**citT, Citrate/succinate antiporter in Escherichia coli**

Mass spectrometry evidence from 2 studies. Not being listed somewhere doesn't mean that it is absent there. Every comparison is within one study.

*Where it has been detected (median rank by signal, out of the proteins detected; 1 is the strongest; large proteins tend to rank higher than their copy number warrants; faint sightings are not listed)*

  biofilm	no. 1300 of 2400 (1 study)

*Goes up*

  biofilms of Escherichia coli strain Ec223; TMN vs water control: 7.3-fold (n=4)
  biofilms of Escherichia coli variant TMN_1 derived from strain Ec223; TMN vs water control: 3.7-fold (n=4)
  biofilms of Escherichia coli strain Ec775; TMN vs water control: 2.6-fold (n=4)
  biofilms of Escherichia coli variant TMN_2 derived from strain Ec1655 vs biofilms of Escherichia coli strain Ec1655; TMN-selected variant TMN_2 vs parental strain, both water controls: 4.3-fold (n=4)

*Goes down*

  Escherichia coli ATCC 25922 cells grown in LB to early stationary phase; corramycin (0.125x MIC) vs DMSO: 3.3-fold (n=4)